## Syntrophin beta 1 (SNTB1), Sus scrofa

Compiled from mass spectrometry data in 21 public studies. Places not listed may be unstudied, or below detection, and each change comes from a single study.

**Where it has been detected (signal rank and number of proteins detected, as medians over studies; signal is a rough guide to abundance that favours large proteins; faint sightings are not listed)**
glomerulus  #180 of 1400 (1 study)
longissimus dorsi muscle  #600 of 5100 (1 study)
endometrium  #760 of 5100 (1 study)
lung  #760 of 4600 (1 study)
skeletal muscle  #720 of 3000 (1 study)
pancreas  #1100 of 6500 (2 studies, 640 to 1600)
lung  #950 of 4200 (2 studies, 570 to 1300)
anterior pituitary cells  #1800 of 6400 (1 study)
lung lower lobe  #1300 of 3200 (1 study)
liver  #1400 of 3700 (2 studies, 1100 to 1700)
lung upper lobe  #1300 of 2900 (1 study)
fermented sausage (Sus scrofa with Lactococcus lactis)  #1100 of 1900 (1 study)
breast  #1300 of 2200 (1 study)
heart  #1600 of 2400 (1 study)
caudate nucleus  #2500 of 5100 (1 study)
pancreatic ductal organoids  #3400 of 8300 (1 study)
kidney  #2200 of 3300 (1 study)
left atrium  #3600 of 5200 (1 study)
right atrium  #3600 of 5200 (1 study)

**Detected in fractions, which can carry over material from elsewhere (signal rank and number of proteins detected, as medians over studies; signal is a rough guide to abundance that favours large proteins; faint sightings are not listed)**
gastric parietal cells, stimulation-associated vesicles  #200 of 2400 (1 study)
gastric parietal cells, tubulovesicles  #240 of 2400 (1 study)

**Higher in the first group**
longissimus dorsi muscle of small-body Lijiang pigs | 6 months vs 0 months old, small-body Lijiang pigs | 1.9× (n=3)

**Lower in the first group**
skeletal muscle (tibialis cranialis) of 3.5-month-old pigs | Duchenne muscular dystrophy model (DMD exon 52 deletion) vs wild type | 4.5× (n=3)